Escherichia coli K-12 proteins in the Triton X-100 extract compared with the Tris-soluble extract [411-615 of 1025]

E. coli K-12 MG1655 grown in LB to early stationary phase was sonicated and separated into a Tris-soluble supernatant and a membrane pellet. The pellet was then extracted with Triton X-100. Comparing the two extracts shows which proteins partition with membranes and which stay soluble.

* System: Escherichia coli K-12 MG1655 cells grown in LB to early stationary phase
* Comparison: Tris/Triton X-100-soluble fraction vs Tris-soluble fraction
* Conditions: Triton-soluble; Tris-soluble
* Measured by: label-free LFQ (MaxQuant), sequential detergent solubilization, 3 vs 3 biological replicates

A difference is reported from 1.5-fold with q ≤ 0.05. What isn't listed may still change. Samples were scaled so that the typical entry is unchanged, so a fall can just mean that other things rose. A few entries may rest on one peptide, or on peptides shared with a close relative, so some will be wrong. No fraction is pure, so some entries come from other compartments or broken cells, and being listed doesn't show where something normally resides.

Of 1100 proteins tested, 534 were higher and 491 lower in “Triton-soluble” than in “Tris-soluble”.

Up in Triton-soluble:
* 30S ribosome-binding factor (rbfA) [3.3x, 3/3 agree, q=0.0003]
* Ribose import ATP-binding protein RbsA (rbsA) [3.2x, 3/3 agree, q=0.0002]
* Bifunctional protein PutA (putA) [3.2x, 3/3 agree, q=7e-05]
* Glutamate-pyruvate aminotransferase AlaA (alaA) [3.1x, 3/3 agree, q=0.0003]
* Outer membrane protein A (ompA) [3x, 3/3 agree, q=2e-05]
* HTH-type transcriptional regulatory protein TyrR (tyrR) [2.9x, 2/2 agree, q=0.005]
* Large ribosomal subunit protein bL27 (rpmA) [2.9x, 3/3 agree, q=0.0002]
* Transcriptional regulatory protein RcsB (rcsB) [2.8x, 3/3 agree, q=0.001]
* Polyribonucleotide nucleotidyltransferase (pnp) [2.8x, 3/3 agree, q=2e-05]
* Bacterial non-heme ferritin (ftnA) [2.7x, 3/3 agree, q=0.03]
* ATP-dependent Clp protease ATP-binding subunit ClpX (clpX) [2.6x, 3/3 agree, q=0.0007]
* Bifunctional aldehyde-alcohol dehydrogenase AdhE (adhE) [2.6x, 3/3 agree, q=9e-05]
* Protein YgiW (ygiW) [2.5x, 3/3 agree, q=3e-05]
* Ribonuclease E (rne) [2.4x, 3/3 agree, q=0.0004]
* Large ribosomal subunit protein uL14 (rplN) [2.4x, 3/3 agree, q=0.0006]
* Transcriptional repressor MprA (mprA) [2.4x, 2/2 agree, q=0.01]
* Large ribosomal subunit protein uL13 (rplM) [2.4x, 3/3 agree, q=0.001]
* Dihydrolipoyl dehydrogenase (lpdA) [2.3x, 3/3 agree, q=6e-05]
* Chaperone protein FimC (fimC) [2.1x, 3/3 agree, q=0.004]
* Large ribosomal subunit protein bL31 (rpmE) [2.1x, 2/2 agree, q=0.003]
* Nucleoid-associated protein YbaB (ybaB) [2x, 3/3 agree, q=0.004]
* ATP-dependent Clp protease ATP-binding subunit ClpA (clpA) [2x, 3/3 agree, q=0.0006]
* Glyceraldehyde-3-phosphate dehydrogenase A (gapA) [2x, 3/3 agree, q=0.001]
* Universal stress protein A (uspA) [1.9x, 3/3 agree, q=0.02]
* Cell division protein ZapD (zapD) [1.9x, 3/3 agree, q=0.005]
* Large ribosomal subunit protein uL24 (rplX) [1.9x, 3/3 agree, q=0.009]
* Ribonuclease 3 (rnc) [1.8x, 2/2 agree, q=0.01]
* Periplasmic nitrate reductase (napA) [1.8x, 3/3 agree, q=0.002]
* DNA-binding transcriptional dual regulator NagC (nagC) [1.7x, 3/3 agree, q=0.005]
* Inducible lysine decarboxylase (cadA) [1.7x, 3/3 agree, q=0.02]
* Lipopolysaccharide export system protein LptA (lptA) [1.7x, 3/3 agree, q=0.01]
* Large ribosomal subunit protein uL22 (rplV) [1.7x, 3/3 agree, q=0.001]
* ATP-dependent protease ATPase subunit HslU (hslU) [1.7x, 3/3 agree, q=0.004]
* Elongation factor P (efp) [1.7x, 3/3 agree, q=0.008]
* Maltose operon periplasmic protein (malM) [1.7x, 3/3 agree, q=0.002]
* 3-hydroxydecanoyl-[acyl-carrier-protein] dehydratase (fabA) [1.7x, 3/3 agree, q=0.007]
* Glucose-1-phosphatase (agp) [1.6x, 3/3 agree, q=0.004]
* Uncharacterized protein YncE (yncE) [1.6x, 3/3 agree, q=0.02]
* Protein YdhQ (ydhQ) [1.6x, 3/3 agree, q=0.04]
* Small ribosomal subunit protein uS3 (rpsC) [1.6x, 3/3 agree, q=0.03]
* Large ribosomal subunit protein uL30 (rpmD) [1.6x, 3/3 agree, q=0.007]
* Uncharacterized sulfatase YdeN (ydeN) [1.6x, 3/3 agree, q=0.005]
* L-cystine-binding protein TcyJ (tcyJ) [1.6x, 3/3 agree, q=0.03]
* Glucose-6-phosphate isomerase (pgi) [1.5x, 2/2 agree, q=0.03]

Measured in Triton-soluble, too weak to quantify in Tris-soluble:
* LPS-assembly lipoprotein LptE (lptE) [3/3 replicates]
* Phosphoethanolamine transferase EptC (eptC) [3/3 replicates]
* D-2-hydroxyglutarate dehydrogenase (ydiJ) [3/3 replicates]
* Fe(3+) dicitrate transport protein FecA (fecA) [3/3 replicates]
* Protein translocase subunit SecF (secF) [3/3 replicates]
* Na(+)/H(+) antiporter NhaB (nhaB) [3/3 replicates]
* Uncharacterized protein YjeI (yjeI) [3/3 replicates]
* Putative lipopolysaccharide biosynthesis O-acetyl transferase WbbJ (wbbJ) [3/3 replicates]
* Multidrug export protein EmrA (emrA) [3/3 replicates]
* Inner membrane protein YagU (yagU) [3/3 replicates]
* Putative acyl-CoA thioester hydrolase YbhC (ybhC) [3/3 replicates]
* Cation/acetate symporter ActP (actP) [3/3 replicates]
* Protease 4 (sppA) [3/3 replicates]
* Uncharacterized lipoprotein YceB (yceB) [3/3 replicates]
* Glutamine transport ATP-binding protein GlnQ (glnQ) [3/3 replicates]
* Cell shape-determining protein MreC (mreC) [3/3 replicates]
* Cardiolipin synthase A (clsA) [3/3 replicates]
* Uncharacterized lipoprotein YgdI (ygdI) [3/3 replicates]
* Outer membrane lipoprotein RcsF (rcsF) [3/3 replicates]
* Ribosome-associated ATPase (rbbA) [3/3 replicates]
* NADH-quinone oxidoreductase subunit H (nuoH) [3/3 replicates]
* Protein AsmA (asmA) [3/3 replicates]
* Phosphoglycerol transferase I (mdoB) [3/3 replicates]
* Glutathione/L-cysteine transport system ATP-binding/permease protein CydD (cydD) [3/3 replicates]
* Uncharacterized oxidoreductase YbbO (ybbO) [3/3 replicates]
* Glutathione/L-cysteine transport system ATP-binding/permease protein CydC (cydC) [3/3 replicates]
* Lipid A biosynthesis myristoyltransferase (lpxM) [3/3 replicates]
* Lipoprotein-releasing system transmembrane protein LolC (lolC) [3/3 replicates]
* L-2-hydroxyglutarate dehydrogenase (lhgD) [3/3 replicates]
* Mechanosensing system component YbdG (ybdG) [3/3 replicates]
* Intermembrane transport protein PqiB (pqiB) [3/3 replicates]
* Acyl-coenzyme A dehydrogenase (fadE) [3/3 replicates]
* Lipopolysaccharide export system permease protein LptF (lptF) [3/3 replicates]
* Inner membrane protein YlaC (ylaC) [3/3 replicates]
* Lipoprotein-releasing system ATP-binding protein LolD (lolD) [3/3 replicates]
* Fructose-bisphosphate aldolase class 1 (fbaB) [3/3 replicates]
* RNA polymerase sigma factor RpoS (rpoS) [3/3 replicates]
* Lipid A biosynthesis lauroyltransferase (lpxL) [3/3 replicates]
* Dipeptide transport ATP-binding protein DppD (dppD) [3/3 replicates]
* Lipopolysaccharide export system permease protein LptG (lptG) [3/3 replicates]
* Nucleoside-specific channel-forming protein Tsx (tsx) [3/3 replicates]
* Aerobic respiration control sensor protein ArcB (arcB) [3/3 replicates]
* Phosphate import ATP-binding protein PstB (pstB) [3/3 replicates]
* 1-acyl-sn-glycerol-3-phosphate acyltransferase (plsC) [3/3 replicates]
* Inner membrane protein YhjD (yhjD) [3/3 replicates]
* Uncharacterized ABC transporter ATP-binding protein YadG (yadG) [3/3 replicates]
* Cell division protein FtsX (ftsX) [3/3 replicates]
* Lipid A 1-diphosphate synthase (lpxT) [3/3 replicates]
* Inner membrane protein YccF (yccF) [3/3 replicates]
* Sensor histidine kinase CpxA (cpxA) [3/3 replicates]
* Intermembrane phospholipid transport system lipoprotein MlaA (mlaA) [3/3 replicates]
* Translocation and assembly module subunit TamB (tamB) [3/3 replicates]
* Uncharacterized ABC transporter ATP-binding protein YejF (yejF) [3/3 replicates]
* Protein QmcA (qmcA) [3/3 replicates]
* Methionine import ATP-binding protein MetN (metN) [3/3 replicates]
* UPF0283 membrane protein YcjF (ycjF) [3/3 replicates]
* Arginine transport ATP-binding protein ArtP (artP) [3/3 replicates]
* Inner membrane protein YedI (yedI) [3/3 replicates]

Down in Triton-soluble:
* Small ribosomal subunit protein bS6 (rpsF) [3.8x, 3/3 agree, q=8e-06]
* Elongation factor G (fusA) [3.8x, 3/3 agree, q=6e-06]
* Ribosome-associated inhibitor A (raiA) [3.7x, 3/3 agree, q=0.002]
* Aspartate ammonia-lyase (aspA) [3.6x, 3/3 agree, q=2e-05]
* Small ribosomal subunit protein uS9 (rpsI) [3.5x, 3/3 agree, q=0.004]
* Serine/threonine kinase YeaG (yeaG) [3.4x, 3/3 agree, q=0.002]
* Lon protease (lon) [3.3x, 3/3 agree, q=0.0006]
* Small ribosomal subunit protein uS7 (rpsG) [3.1x, 3/3 agree, q=0.002]
* Protein GrpE (grpE) [3.1x, 3/3 agree, q=4e-05]
* Large ribosomal subunit protein uL3 (rplC) [3x, 3/3 agree, q=0.004]
* Glutamate decarboxylase alpha (gadA) [3x, 3/3 agree, q=6e-05]
* Uracil phosphoribosyltransferase (upp) [2.9x, 3/3 agree, q=0.003]
* Soluble pyridine nucleotide transhydrogenase (sthA) [2.8x, 3/3 agree, q=0.02]
* Acid stress chaperone HdeB (hdeB) [2.8x, 2/2 agree, q=0.003]
* Periplasmic trehalase (treA) [2.7x, 2/2 agree, q=0.002]
* Macrodomain Ori protein (maoP) [2.6x, 3/3 agree, q=0.0005]
* Nucleotide-binding protein YajQ (yajQ) [2.6x, 3/3 agree, q=0.0004]
* Small ribosomal subunit protein uS15 (rpsO) [2.4x, 3/3 agree, q=0.02]
* Bifunctional aspartokinase/homoserine dehydrogenase 1 (thrA) [2.4x, 3/3 agree, q=0.0005]
* Ribose-phosphate pyrophosphokinase (prs) [2.3x, 3/3 agree, q=0.004]
* Glutaredoxin 4 (grxD) [2.1x, 3/3 agree, q=0.003]
* Fructose-1,6-bisphosphatase 1 class 2 (glpX) [2.1x, 2/2 agree, q=0.002]
* DNA-binding dual transcriptional regulator OmpR (ompR) [2x, 3/3 agree, q=0.005]
* Peptidyl-prolyl cis-trans isomerase A (ppiA) [2x, 2/2 agree, q=0.01]
* Large ribosomal subunit protein bL9 (rplI) [1.9x, 3/3 agree, q=0.001]
* HTH-type transcriptional regulator YjdC (yjdC) [1.9x, 2/2 agree, q=0.004]
* Bifunctional protein GlmU (glmU) [1.9x, 3/3 agree, q=0.005]
* Phosphoglucosamine mutase (glmM) [1.8x, 3/3 agree, q=0.01]
* Transcription termination factor Rho (rho) [1.8x, 3/3 agree, q=0.02]
* Small ribosomal subunit protein bS16 (rpsP) [1.8x, 3/3 agree, q=0.002]
* Large ribosomal subunit protein uL6 (rplF) [1.8x, 3/3 agree, q=0.005]
* Biotin carboxylase (accC) [1.8x, 3/3 agree, q=0.02]
* Probable hydrolase YcaC (ycaC) [1.8x, 2/2 agree, q=0.009]
* Galactitol 1-phosphate 5-dehydrogenase (gatD) [1.7x, 3/3 agree, q=0.003]
* Translation initiation factor IF-3 (infC) [1.7x, 3/3 agree, q=0.003]
* Large ribosomal subunit protein uL15 (rplO) [1.7x, 3/3 agree, q=0.01]
* Small ribosomal subunit protein uS5 (rpsE) [1.7x, 3/3 agree, q=0.01]
* Glycerol kinase (glpK) [1.7x, 3/3 agree, q=0.0005]
* Sigma factor-binding protein Crl (crl) [1.7x, 2/2 agree, q=0.02]
* Small ribosomal subunit protein uS11 (rpsK) [1.7x, 3/3 agree, q=0.04]
* Chaperone protein HscA (hscA) [1.6x, 3/3 agree, q=0.03]
* Putative reactive intermediate deaminase TdcF (tdcF) [1.6x, 3/3 agree, q=0.004]
* PhoH-like protein (ybeZ) [1.6x, 3/3 agree, q=0.006]
* Outer-membrane lipoprotein carrier protein (lolA) [1.5x, 3/3 agree, q=0.007]
* Small ribosomal subunit protein bS21 (rpsU) [1.5x, 3/3 agree, q=0.04]
* Nus factor SuhB (suhB) [1.5x, 3/3 agree, q=0.01]

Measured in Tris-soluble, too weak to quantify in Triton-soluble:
* Argininosuccinate synthase (argG) [3/3 replicates]
* tRNA (cytidine/uridine-2'-O-)-methyltransferase TrmJ (trmJ) [3/3 replicates]
* 5'-methylthioadenosine/S-adenosylhomocysteine nucleosidase (mtnN) [3/3 replicates]
* Glucokinase (glk) [3/3 replicates]
* tRNA-2-methylthio-N(6)-dimethylallyladenosine synthase (miaB) [3/3 replicates]
* Cytosol aminopeptidase (pepA) [3/3 replicates]
* Cell division topological specificity factor (minE) [3/3 replicates]
* Iron-sulfur cluster insertion protein ErpA (erpA) [3/3 replicates]
* Peptide chain release factor RF3 (prfC) [3/3 replicates]
* Pyrroline-5-carboxylate reductase (proC) [3/3 replicates]
* Pyrimidine/purine nucleotide 5'-monophosphate nucleosidase (ppnN) [3/3 replicates]
* NAD-dependent malic enzyme (maeA) [3/3 replicates]
* Trehalose-6-phosphate synthase (otsA) [3/3 replicates]
* Elongation factor P-like protein (yeiP) [3/3 replicates]
* Methionyl-tRNA formyltransferase (fmt) [3/3 replicates]
* GTP cyclohydrolase 1 type 2 homolog (ybgI) [3/3 replicates]
* Curved DNA-binding protein (cbpA) [3/3 replicates]
* Pyruvate formate-lyase 1-activating enzyme (pflA) [3/3 replicates]
* DNA-binding protein StpA (stpA) [3/3 replicates]
* Uncharacterized protein YbiB (ybiB) [3/3 replicates]
* Uncharacterized protein YjbR (yjbR) [3/3 replicates]
* Peptide methionine sulfoxide reductase MsrB (msrB) [3/3 replicates]
* Galactokinase (galK) [3/3 replicates]
* 3'(2'),5'-bisphosphate nucleotidase CysQ (cysQ) [3/3 replicates]
* Thioredoxin/glutathione peroxidase BtuE (btuE) [3/3 replicates]
* 3-deoxy-manno-octulosonate cytidylyltransferase (kdsB) [3/3 replicates]
* Peptide methionine sulfoxide reductase MsrA (msrA) [3/3 replicates]
* Glutamate--cysteine ligase (gshA) [3/3 replicates]
* Carbamoyl phosphate synthase large chain (carB) [3/3 replicates]
* Uncharacterized oxidoreductase YhhX (yhhX) [3/3 replicates]
* dITP/XTP pyrophosphatase (rdgB) [3/3 replicates]
* Thymidine phosphorylase (deoA) [3/3 replicates]
* DNA ligase (ligA) [3/3 replicates]
* Uncharacterized protein YciO (yciO) [3/3 replicates]
* Ribonuclease R (rnr) [3/3 replicates]
* NADPH-dependent aldehyde reductase YqhD (yqhD) [3/3 replicates]
* Glutathione S-transferase GstA (gstA) [3/3 replicates]
* Phosphoribosylaminoimidazole-succinocarboxamide synthase (purC) [3/3 replicates]
* Thiosulfate sulfurtransferase YnjE (ynjE) [3/3 replicates]
* Mannonate dehydratase (uxuA) [3/3 replicates]
* Histidine-binding periplasmic protein (hisJ) [3/3 replicates]
* Hypoxanthine phosphoribosyltransferase (hpt) [3/3 replicates]
* PTS system glucitol/sorbitol-specific EIIA component (srlB) [3/3 replicates]
* Type I restriction enzyme EcoKI endonuclease subunit (hsdR) [3/3 replicates]
* Peptidase E (pepE) [3/3 replicates]
* Free methionine-R-sulfoxide reductase (msrC) [3/3 replicates]
* Right origin-binding protein (rob) [3/3 replicates]
* NAD-dependent dihydropyrimidine dehydrogenase subunit PreA (preA) [3/3 replicates]
* Uncharacterized protein (D8B36_06430) [3/3 replicates]
* Uncharacterized protein YjjI (yjjI) [3/3 replicates]
* DNA polymerase I (polA) [3/3 replicates]
* Met repressor (metJ) [3/3 replicates]
* Guanylate kinase (gmk) [3/3 replicates]
* Ribosomal RNA small subunit methyltransferase H (rsmH) [3/3 replicates]
* Beta sliding clamp (dnaN) [3/3 replicates]
* Inhibitor of vertebrate lysozyme (ivy) [3/3 replicates]
* Mannitol-1-phosphate 5-dehydrogenase (mtlD) [3/3 replicates]